Mus musculus Adenosine 5'-monophosphoramidase HINT1 (Hint1) (entries 1 to 260 of 521)

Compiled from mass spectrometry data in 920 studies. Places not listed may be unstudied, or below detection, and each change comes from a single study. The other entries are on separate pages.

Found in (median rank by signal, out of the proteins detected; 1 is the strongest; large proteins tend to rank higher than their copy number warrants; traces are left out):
* small cell lung cancer cells [#63 of 5700 (1 study)]
* mini-oocytes [#65 of 6000 (1 study)]
* Hepa 1-6 cells [#80 of 6100 (2 studies, 64 to 95)]
* C2C12 myoblasts [#48 of 1700 (1 study)]
* mast cells [#95 of 6600 (1 study)]
* pancreatic cancer cells [#100 of 7100 (1 study)]
* immortalized bone marrow-derived macrophages [#84 of 4400 (5 studies, 60 to 660)]
* hepatoma cells [#130 of 8600 (1 study)]
* embryonic cerebral cortex [#120 of 6200 (2 studies, 110 to 140)]
* renal proximal tubule cells [#73 of 2000 (1 study)]
* pancreatic beta cells [#93 of 2700 (2 studies, 81 to 100)]
* rectus femoris muscle [#97 of 2700 (1 study)]
* neuroblastoma tumor [#180 of 8200 (2 studies, 56 to 300)]
* sciatic nerve [#150 of 5500 (6 studies, 100 to 2100)]
* spermatocytes [#170 of 7000 (1 study)]
* Pfa1 cells [#140 of 4100 (1 study)]
* large intestine [#180 of 7300 (1 study)]
* AML12 cells [#140 of 4100 (3 studies, 91 to 210)]
* liver sinusoidal endothelial cells [#180 of 6500 (1 study)]
* GT1-7 cells [#140 of 3700 (1 study)]
* Neuro-2a cells [#170 of 5200 (4 studies, 110 to 290)]
* pluripotent stem cells [#200 of 7000 (1 study)]
* Hoxb8-derived macrophages [#170 of 5100 (2 studies, 130 to 210)]
* IMG microglial cells [#210 of 7700 (2 studies, 98 to 330)]
* intestinal epithelial cells [#210 of 7300 (1 study)]
* colon contents [#15 of 32 (1 study)]
* bone marrow-derived macrophages (Mus musculus with Mycobacterium avium) [#120 of 2100 (1 study)]
* Renca cells [#83 of 920 (1 study)]
* ovary [#230 of 6900 (2 studies, 100 to 360)]
* olfactory bulb [#170 of 3600 (3 studies, 77 to 1400)]
* hypothalamus [#180 of 3900 (9 studies, middle half 150 to 240)]
* marginal zone B cells [#200 of 4900 (1 study)]
* splenic marginal zone B cells [#200 of 4900 (1 study)]
* thymus [#250 of 7800 (3 studies, 250 to 460)]
* hippocampal neurons [#250 of 7300 (2 studies, 220 to 280)]
* lung adenocarcinoma cells [#230 of 5500 (1 study)]
* intestine [#240 of 6000 (4 studies, 120 to 1100)]
* dorsal root ganglion [#270 of 7900 (3 studies, 190 to 1300)]
* adipose tissue [#260 of 6500 (1 study)]
* Paneth cells (Mus musculus with Salmonella enterica) [#220 of 4600 (1 study)]
* leukemia stem cells [#250 of 6100 (2 studies, 240 to 270)]
* muscle stem cells [#250 of 5900 (2 studies, 180 to 320)]
* pelvis [#260 of 6100 (1 study)]
* Hoxb8 progenitor cells [#230 of 4800 (1 study)]
* splenic red pulp macrophages [#270 of 6400 (1 study)]
* Pfa1 embryonic fibroblasts [#150 of 1900 (1 study)]
* C2C12 myotubes [#210 of 3700 (4 studies, 130 to 1000)]
* full-grown oocytes [#190 of 3200 (2 studies, 110 to 280)]
* stomach [#300 of 7700 (3 studies, 190 to 450)]
* Paneth cells [#230 of 4600 (1 study)]
* forearm bone [#280 of 6400 (1 study)]
* macrophages [#260 of 5500 (2 studies, 170 to 350)]
* RIL-175 cells [#160 of 1900 (1 study)]
* NCU10K cells [#220 of 3600 (1 study)]
* cerebellum [#210 of 3500 (12 studies, middle half 160 to 510)]
* MutuDC cells [#290 of 6400 (1 study)]
* intestinal crypts [#230 of 4100 (1 study)]
* hippocampal CA pyramidal cell layer [#220 of 3800 (1 study)]
* skeletal muscle [#200 of 2800 (17 studies, middle half 150 to 390)]
* dentate gyrus [#230 of 3800 (2 studies, 150 to 310)]
* peripheral nerve [#210 of 2900 (1 study)]
* small intestine [#300 of 6000 (2 studies, 270 to 320)]
* testis [#280 of 5200 (9 studies, middle half 180 to 460)]
* midbrain [#270 of 5100 (1 study)]
* gastrocnemius muscle [#180 of 2300 (8 studies, middle half 160 to 210)]
* paw skin [#320 of 6900 (2 studies, 320 to 330)]
* spinal cord [#220 of 3300 (6 studies, 91 to 670)]
* left ventricle [#270 of 4700 (6 studies, 200 to 1700)]
* bEnd.3 cells [#290 of 5300 (2 studies, 200 to 380)]
* pancreatic islets [#300 of 5500 (7 studies, 170 to 1800)]
* subcutaneous white adipose tissue [#310 of 6100 (3 studies, 240 to 350)]
* MIN6 cells [#300 of 5600 (2 studies, 160 to 440)]
* CD8+ T cells [#330 of 6500 (15 studies, middle half 230 to 410)]
* γδT17 cells [#320 of 6100 (1 study)]
* kidney cortex [#170 of 1700 (2 studies, 140 to 200)]
* cortical neurons [#290 of 4900 (9 studies, middle half 160 to 380)]
* RAW264.7 cells (Mus musculus with Streptococcus suis) [#220 of 2800 (1 study)]
* NIH-3T3 cells [#270 of 4300 (9 studies, middle half 220 to 580)]
* neural progenitor cells [#200 of 2400 (3 studies, 190 to 400)]
* 3T3-L1 adipocytes [#230 of 3000 (1 study)]
* activated T cells [#200 of 2300 (1 study)]
* gonadal white adipocytes [#370 of 7600 (1 study)]
* right ventricle [#290 of 4800 (4 studies, 250 to 1600)]
* J774A.1 cells [#330 of 5900 (1 study)]
* glomerulus [#310 of 5100 (4 studies, 88 to 790)]
* peritoneal macrophages [#360 of 6800 (1 study)]
* retina [#240 of 3100 (15 studies, middle half 210 to 800)]
* MEF cells [#310 of 5100 (1 study)]
* spleen [#350 of 6300 (12 studies, middle half 210 to 540)]
* AML cells [#330 of 5600 (1 study)]
* gonadal adipose tissue [#360 of 6400 (1 study)]
* calvarial osteoblasts [#310 of 4800 (1 study)]
* C2C12 cells [#350 of 6100 (2 studies, 140 to 570)]
* bone marrow-derived macrophages [#270 of 3600 (13 studies, middle half 190 to 770)]
* prostate [#250 of 3100 (2 studies, 240 to 260)]
* quadriceps muscle [#250 of 3100 (3 studies, 210 to 440)]
* cancer-associated fibroblasts [#340 of 5500 (1 study)]
* calvaria [#310 of 4600 (1 study)]
* kidney abscess (Mus musculus with Staphylococcus aureus) [#220 of 2100 (1 study)]
* round spermatids [#370 of 6100 (2 studies, 94 to 650)]
* dentate gyrus granule cell layer [#290 of 3700 (1 study)]
* cortex [#280 of 3400 (4 studies, 95 to 400)]
* neocortex [#350 of 5100 (1 study)]
* cerebral cortex [#330 of 4500 (15 studies, middle half 280 to 800)]
* colon (Mus musculus with Citrobacter rodentium) [#340 of 4700 (1 study)]
* abscess interface (Mus musculus with Staphylococcus aureus) [#230 of 2200 (1 study)]
* primary neurons [#350 of 5000 (2 studies, 220 to 490)]
* peritoneal mast cells [#340 of 4700 (1 study)]
* cecum [#320 of 4200 (1 study)]
* embryonic fibroblasts [#350 of 4800 (26 studies, middle half 200 to 710)]
* cardiac outflow tract [#400 of 6200 (1 study)]
* mixed forebrain culture [#290 of 3300 (1 study)]
* cochlea [#180 of 1300 (1 study)]
* iKras PDAC cells [#370 of 5100 (1 study)]
* pericytes [#360 of 5000 (1 study)]
* corpus callosum [#370 of 5100 (2 studies, 280 to 460)]
* LM3 cells [#400 of 5800 (1 study)]
* cortico-hippocampal neurons [#320 of 3800 (1 study)]
* BMA3.1A7 cells [#390 of 5500 (1 study)]
* MPC3 cells [#260 of 2500 (1 study)]
* Ba/F3 cells [#370 of 4900 (3 studies, 230 to 520)]
* colon [#310 of 3300 (12 studies, middle half 270 to 400)]
* soleus muscle [#320 of 3500 (8 studies, middle half 180 to 450)]
* pancreas [#380 of 4800 (4 studies, 260 to 570)]
* peritoneal exudate cells [#380 of 4700 (1 study)]
* extensor digitorum longus muscle [#320 of 3400 (2 studies, 190 to 450)]
* brain [#360 of 4400 (46 studies, middle half 230 to 930)]
* LSK hematopoietic stem and progenitor cells [#220 of 1500 (1 study)]
* heart infarct border zone [#300 of 2900 (1 study)]
* medial forebrain bundle [#210 of 1500 (1 study)]
* BV-2 cells [#430 of 6000 (5 studies, 270 to 2300)]
* tibialis anterior muscle [#250 of 1900 (4 studies, 200 to 360)]
* brainstem [#400 of 5000 (2 studies, 160 to 630)]
* ear dermis [#250 of 2000 (1 study)]
* nucleus accumbens [#250 of 1900 (3 studies, 230 to 400)]
* triceps brachii muscle [#260 of 2000 (1 study)]
* cortical projection neurons [#220 of 1400 (1 study)]
* liver [#390 of 4500 (97 studies, middle half 200 to 730)]
* frontal cortex [#380 of 4200 (3 studies, 150 to 1100)]
* ventral mesencephalon [#230 of 1500 (1 study)]
* blood progenitor cells [#540 of 8300 (1 study)]
* Y1 cells [#350 of 3400 (1 study)]
* mammary tumor cells [#310 of 2800 (2 studies, 260 to 370)]
* granulosa cells [#340 of 3200 (1 study)]
* plantaris muscle [#100 of 300 (1 study)]
* neural stem cells [#360 of 3600 (4 studies, 180 to 750)]
* suprachiasmatic nucleus [#240 of 1500 (1 study)]
* heart [#350 of 3300 (39 studies, middle half 250 to 530)]
* RAW264.7 cells [#380 of 3800 (6 studies, 170 to 1200)]
* intestinal organoids [#420 of 4600 (3 studies, 360 to 780)]
* preCFU-E bone marrow progenitors [#410 of 4400 (1 study)]
* somatosensory cortex [#98 of 250 (1 study)]
* kidney tubules [#490 of 6100 (2 studies, 470 to 510)]
* spleen T cells [#360 of 3300 (1 study)]
* brain endothelial cells [#380 of 3700 (6 studies, 220 to 1300)]
* MII oocytes [#390 of 3800 (4 studies, 270 to 1800)]
* Purkinje cells [#320 of 2600 (1 study)]
* lung [#450 of 5000 (22 studies, middle half 310 to 940)]
* oocytes [#280 of 2000 (9 studies, middle half 180 to 340)]
* immortalized macrophages [#370 of 3400 (2 studies, 200 to 540)]
* cortical cultures [#330 of 2700 (2 studies, 170 to 490)]
* metaphase II oocytes [#260 of 1600 (1 study)]
* kidney [#450 of 4800 (28 studies, middle half 200 to 650)]
* gastruloids [#460 of 5000 (1 study)]
* distal colon [#500 of 6000 (1 study)]
* hippocampus [#410 of 4100 (47 studies, middle half 290 to 630)]
* hematopoietic stem cells [#460 of 5100 (2 studies, 310 to 620)]
* cortical cultures (Mus musculus with Human alphaherpesvirus 1) [#420 of 4100 (1 study)]
* CD4+ T cells [#510 of 6100 (9 studies, middle half 190 to 990)]
* pancreatic epithelial cells [#490 of 5400 (1 study)]
* cultured microglia [#560 of 7000 (1 study)]
* striatum [#470 of 4700 (11 studies, middle half 340 to 740)]
* preMegE bone marrow progenitors [#440 of 4200 (1 study)]
* microglia [#520 of 5600 (10 studies, middle half 290 to 700)]
* cardiomyocytes [#400 of 3400 (4 studies, 340 to 1600)]
* natural killer cells [#470 of 4600 (2 studies, 220 to 720)]
* heart left ventricle [#350 of 2500 (6 studies, 250 to 2300)]
* cortical neurons (Mus musculus with West Nile virus) [#490 of 4800 (1 study)]
* caudate putamen [#270 of 1500 (1 study)]
* hematopoietic progenitor cells [#590 of 6600 (1 study)]
* Hoxb8-derived neutrophils [#460 of 3900 (1 study)]
* 1-cell embryo [#330 of 2000 (2 studies, 320 to 340)]
* astrocytes [#610 of 6800 (2 studies, 180 to 1100)]
* glomeruli [#730 of 9700 (1 study)]
* somites [#640 of 7500 (1 study)]
* osteoclasts [#440 of 3400 (1 study)]
* epididymal white adipose tissue [#520 of 4800 (5 studies, 180 to 2300)]
* cytotoxic T cells [#610 of 6600 (5 studies, 220 to 720)]
* NSC-34 cells [#600 of 6300 (1 study)]
* pre-B cells [#420 of 3000 (2 studies, 170 to 660)]
* hepatocytes [#560 of 5300 (4 studies, 100 to 1200)]
* alveolar macrophages [#490 of 4000 (1 study)]
* motor cortex [#350 of 2100 (1 study)]
* anterior presomitic mesoderm [#680 of 7500 (1 study)]
* sperm [#510 of 4200 (3 studies, 290 to 1400)]
* femur [#480 of 3700 (2 studies, 220 to 740)]
* bone marrow [#410 of 2600 (5 studies, 280 to 430)]
* neural retina [#630 of 6200 (2 studies, 580 to 670)]
* aorta [#420 of 2800 (6 studies, 130 to 560)]
* embryonic stem cells [#560 of 4900 (26 studies, middle half 230 to 800)]
* T-cell blasts [#520 of 4100 (1 study)]
* Th17 cells [#460 of 3100 (1 study)]
* 2-cell embryo [#350 of 1800 (2 studies, 340 to 370)]
* bone marrow pro/pre-B cells [#530 of 4200 (1 study)]
* morula [#410 of 2400 (4 studies, 160 to 820)]
* germinal vesicle oocytes [#510 of 3800 (2 studies, 460 to 570)]
* 8-cell embryo [#360 of 1900 (4 studies, 320 to 480)]
* CGR8 cells [#650 of 6000 (1 study)]
* oocytes and preimplantation embryos [#430 of 2600 (1 study)]
* trachea [#300 of 1300 (1 study)]
* bone marrow-derived dendritic cells [#450 of 2900 (2 studies, 350 to 550)]
* forepaw [#500 of 3500 (1 study)]
* proximal colon [#660 of 5900 (1 study)]
* posterior presomitic mesoderm [#740 of 7400 (1 study)]
* embryo [#630 of 5400 (2 studies, 480 to 790)]
* right atrium [#640 of 5500 (2 studies, 190 to 1100)]
* spinal cord macrophages [#800 of 8400 (1 study)]
* left atrium [#650 of 5300 (2 studies, 220 to 1100)]
* activated B cells [#810 of 7800 (2 studies, 710 to 910)]
* bone marrow monocytes [#590 of 4100 (1 study)]
* primary hepatocytes [#650 of 4900 (2 studies, 40 to 1300)]
* circle of Willis [#580 of 4000 (1 study)]
* reprogrammed hepatocytes [#580 of 3800 (1 study)]
* 4-cell embryo [#390 of 1700 (4 studies, 270 to 480)]
* spinal cord neural stem cells [#690 of 5400 (1 study)]
* retinal progenitor cells [#650 of 4700 (1 study)]
* sublingual gland [#590 of 3900 (1 study)]
* primary myoblasts [#680 of 5000 (2 studies, 330 to 1000)]
* lens [#530 of 3100 (2 studies, 350 to 710)]
* jejunum [#700 of 5400 (3 studies, 260 to 2200)]
* cultured hippocampal neurons [#640 of 4400 (1 study)]
* head [#740 of 5800 (1 study)]
* brown adipose tissue [#600 of 3800 (12 studies, middle half 410 to 740)]
* kidney medullary cells [#640 of 4200 (1 study)]
* EpH4 cells [#420 of 1800 (1 study)]
* back skin [#590 of 3600 (1 study)]
* colon absorptive progenitor cells [#400 of 1600 (1 study)]
* bone marrow inflammatory monocytes [#810 of 6700 (1 study)]
* fetal liver HSPCs [#610 of 3800 (1 study)]
* blastocyst [#670 of 4400 (3 studies, 290 to 1100)]
* colon enterocytes [#390 of 1500 (1 study)]
* visceral adipose tissue [#820 of 6300 (2 studies, 550 to 1100)]
* colon crypt stem cells [#420 of 1600 (1 study)]
* mIMCD-3 cells [#740 of 5100 (2 studies, 380 to 1100)]
* late 2-cell embryo [#770 of 5200 (2 studies, 240 to 1300)]
* hepatocellular carcinoma tumor [#350 of 1100 (1 study)]
* ventral tegmental area [#600 of 3200 (1 study)]
* bone marrow-derived dendritic cells (Mus musculus with Murine coronavirus) [#540 of 2600 (1 study)]
* submandibular gland [#670 of 3900 (1 study)]
* ileum [#650 of 3600 (2 studies, 450 to 850)]
* intestinal dendritic cells [#260 of 580 (1 study)]
* middle cerebral artery [#360 of 1100 (1 study)]
* cone photoreceptors [#370 of 1100 (1 study)]
* subcutaneous adipose tissue [#880 of 6200 (2 studies, 690 to 1100)]
* small mesenteric artery [#370 of 1100 (1 study)]
* lens fiber cells [#540 of 2300 (1 study)]
* urine [#510 of 2000 (1 study)]
* prefrontal cortex [#860 of 5600 (4 studies, 340 to 2300)]
* colon tuft cells [#330 of 830 (1 study)]
* lung tumor [#810 of 5000 (2 studies, 460 to 1200)]